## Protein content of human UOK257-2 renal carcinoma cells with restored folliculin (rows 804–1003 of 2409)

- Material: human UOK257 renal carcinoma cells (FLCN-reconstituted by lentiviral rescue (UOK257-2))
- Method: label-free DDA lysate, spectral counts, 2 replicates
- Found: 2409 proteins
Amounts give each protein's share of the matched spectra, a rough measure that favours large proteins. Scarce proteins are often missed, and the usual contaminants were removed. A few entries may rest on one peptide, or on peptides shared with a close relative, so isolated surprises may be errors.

804. ACBD3 [Q9H3P7]	0.027%
805. LTA4H [P09960]	0.027%
806. UBE2L3 [P68036]	0.027%
807. SRRT [Q9BXP5]	0.027%
808. PSMC4 [P43686]	0.027%
809. DTYMK [P23919]	0.027%
810. EEA1 [Q15075]	0.027%
811. OTUB1 [Q96FW1]	0.027%
812. 22	0.027%
813. EDF1 [O60869]	0.026%
814. BIN1 [O00499]	0.026%
815. XRN2 [Q9H0D6]	0.026%
816. TCERG1 [O14776]	0.026%
817. ATP5F1 [896]	0.026%
818. SDCBP [O00560]	0.026%
819. DHX15 [O43143]	0.026%
820. IFI16 [Q16666]	0.026%
821. ERLIN2 [O94905]	0.026%
822. TNC [P24821]	0.026%
823. DNAJA2 [O60884]	0.026%
824. SRRM2 [Q9UQ35]	0.026%
825. CKAP5 [Q14008]	0.026%
826. ARPC4 [P59998]	0.026%
827. SEC61B [P60468]	0.026%
828. GBE1 [Q04446]	0.026%
829. GTPBP4 [Q9BZE4]	0.026%
830. ACTL6A [O96019]	0.026%
831. PITRM1 [Q5JRX3]	0.026%
832. SERPINE1 [P05121]	0.026%
833. MCMBP [Q9BTE3]	0.026%
834. SNRPF [P62306]	0.026%
835. APBB1IP [Q7Z5R6]	0.026%
836. KPNA4 [O00629]	0.026%
837. MAP7D1 [Q3KQU3]	0.026%
838. EDC4 [Q6P2E9]	0.026%
839. VBP1 [P61758]	0.026%
840. PICALM [Q13492]	0.026%
841. 39	0.026%
842. RPL31 [P62899]	0.025%
843. LBR [Q14739]	0.025%
844. PABPC4 [Q13310]	0.025%
845. FEN1 [P39748]	0.025%
846. TIAL1 [Q01085]	0.025%
847. TRIM25 [Q14258]	0.025%
848. ACSL1 [P33121]	0.025%
849. USO1 [O60763]	0.025%
850. EIF3K [Q9UBQ5]	0.025%
851. DIAPH1 [O60610]	0.025%
852. CBR1 [P16152]	0.025%
853. PNN [Q9H307]	0.025%
854. ICAM1 [P05362]	0.025%
855. RUFY1 [Q96T51]	0.025%
856. FDPS [P14324]	0.025%
857. SRSF9 [Q13242]	0.025%
858. BYSL [Q13895]	0.025%
859. NOP56 [O00567]	0.025%
860. PSMC6 [P62333]	0.025%
861. RBM8A [Q9Y5S9]	0.025%
862. CMBL [Q96DG6]	0.025%
863. NDUFS1 [P28331]	0.025%
864. CNP [P09543]	0.025%
865. RPLP1 [P05386]	0.025%
866. SF1 [Q15637]	0.025%
867. KHDRBS1 [Q07666]	0.025%
868. DCTPP1 [Q9H773]	0.025%
869. RPS27/RPS27L [P42677]	0.025%
870. IDH3A [P50213]	0.025%
871. 30	0.025%
872. USP7 [Q93009]	0.025%
873. EIF3G [O75821]	0.025%
874. HLA-C [P10321]	0.025%
875. OCIAD2 [Q56VL3]	0.025%
876. BAG2 [O95816]	0.025%
877. FKBP1A [P62942]	0.025%
878. CBX5 [P45973]	0.025%
879. FAF2 [Q96CS3]	0.025%
880. QARS [1179]	0.025%
881. PSMB3 [P49720]	0.025%
882. PSMB1 [P20618]	0.025%
883. PCMT1 [P22061]	0.025%
884. AHNAK2 [Q8IVF2]	0.025%
885. SMC4 [Q9NTJ3]	0.023%
886. ACSL3 [O95573]	0.023%
887. ABCE1 [P61221]	0.023%
888. DNM2 [P50570]	0.023%
889. FARSA [Q9Y285]	0.023%
890. POLR1C [O15160]	0.023%
891. EIF4E [P06730]	0.023%
892. PSMC1 [P62191]	0.023%
893. FTSJ3 [Q8IY81]	0.023%
894. DENR [O43583]	0.023%
895. YTHDF3 [Q7Z739]	0.023%
896. TUBA1A/TUBA3E [Q71U36]	0.023%
897. NHP2L1 [1371]	0.023%
898. ESD [P10768]	0.023%
899. RRP9 [O43818]	0.023%
900. SRC [P12931]	0.023%
901. RPS15 [P62841]	0.023%
902. VPS26A [O75436]	0.023%
903. TOMM34 [Q15785]	0.023%
904. CD44 [P16070]	0.023%
905. PSMB9 [P28065]	0.023%
906. GRB2 [P62993]	0.023%
907. SMARCA5 [O60264]	0.023%
908. CMPK1 [P30085]	0.023%
909. PDXK [O00764]	0.023%
910. EPHA2 [P29317]	0.023%
911. HIST1H1E [683]	0.023%
912. ACSL4 [O60488]	0.023%
913. PXN [P49023]	0.023%
914. PYCR2 [Q96C36]	0.023%
915. PRKAR1A [P10644]	0.023%
916. U2AF2 [P26368]	0.023%
917. PGM3 [O95394]	0.023%
918. SGTA [O43765]	0.023%
919. CDK5RAP3 [Q96JB5]	0.023%
920. HDAC2 [Q92769]	0.023%
921. 55	0.023%
922. RCC1 [P18754]	0.023%
923. PRPF6 [O94906]	0.023%
924. 47	0.023%
925. ASNS [P08243]	0.023%
926. ACO2 [Q99798]	0.022%
927. THBS1 [P07996]	0.022%
928. CYFIP1/CYFIP2 [Q7L576]	0.022%
929. TXNDC17 [Q9BRA2]	0.022%
930. RPL19 [P84098]	0.022%
931. UPF1 [Q92900]	0.022%
932. ADRM1 [Q16186]	0.022%
933. SRPRB [Q9Y5M8]	0.022%
934. MANF [P55145]	0.022%
935. AKR1A1 [P14550]	0.022%
936. PLOD3 [O60568]	0.022%
937. SKIV2L2 [1120]	0.022%
938. ACOT7 [O00154]	0.022%
939. SAMHD1 [Q9Y3Z3]	0.022%
940. SLC1A5 [Q15758]	0.022%
941. LMAN2 [Q12907]	0.022%
942. NARS [254]	0.022%
943. GLOD4 [Q9HC38]	0.022%
944. CHMP4B [Q9H444]	0.022%
945. BOP1 [Q14137]	0.022%
946. TGFB1I1 [O43294]	0.022%
947. DDX18 [Q9NVP1]	0.022%
948. USP10 [Q14694]	0.022%
949. PITPNB [P48739]	0.022%
950. SF3A3 [Q12874]	0.022%
951. SSRP1 [Q08945]	0.022%
952. PNP [P00491]	0.022%
953. TTC1 [Q99614]	0.022%
954. TBCB [Q99426]	0.022%
955. HNRNPUL2 [Q1KMD3]	0.022%
956. PLIN3 [O60664]	0.022%
957. SNRPB/SNRPN [P14678]	0.022%
958. PSMB10 [P40306]	0.022%
959. SLC25A24 [Q6NUK1]	0.022%
960. TMOD3 [Q9NYL9]	0.022%
961. HPCAL1/HPCA [P37235]	0.022%
962. UFL1 [O94874]	0.022%
963. LGALS3 [P17931]	0.022%
964. PAPSS2 [O95340]	0.021%
965. H3F3A [1596]	0.021%
966. PDLIM4 [P50479]	0.021%
967. CARHSP1 [Q9Y2V2]	0.021%
968. MGEA5 [280]	0.021%
969. RPS24 [P62847]	0.021%
970. PLIN2 [Q99541]	0.021%
971. NUCB1 [Q02818]	0.021%
972. ATXN2L [Q8WWM7]	0.021%
973. VAPB [O95292]	0.021%
974. NUP205 [Q92621]	0.021%
975. PFDN6 [O15212]	0.021%
976. RRM2 [P31350]	0.021%
977. TPD52 [P55327]	0.021%
978. GPS1 [Q13098]	0.021%
979. MTPN [P58546]	0.021%
980. BLVRA [P53004]	0.021%
981. PPP1R12A [O14974]	0.021%
982. MET [P08581]	0.021%
983. KIF11 [P52732]	0.021%
984. WDR12 [Q9GZL7]	0.021%
985. CDKN2AIP [Q9NXV6]	0.021%
986. NDUFA9 [Q16795]	0.021%
987. HSPA6/HSPA7 [P17066]	0.021%
988. SAFB [Q15424]	0.021%
989. ACIN1 [Q9UKV3]	0.021%
990. SLIRP [Q9GZT3]	0.021%
991. NCAPD2 [Q15021]	0.021%
992. PPP2R5D [Q14738]	0.021%
993. CCDC50 [Q8IVM0]	0.021%
994. RRS1 [Q15050]	0.021%
995. DDX19A [Q9NUU7]	0.021%
996. PRPF40A [O75400]	0.021%
997. UCHL5 [Q9Y5K5]	0.021%
998. 31	0.021%
999. AP3B1 [O00203]	0.021%
1000. TCEB1 [1962]	0.021%
1001. NPLOC4 [Q8TAT6]	0.021%
1002. PFDN1 [O60925]	0.02%
1003. FERMT2 [Q96AC1]	0.02%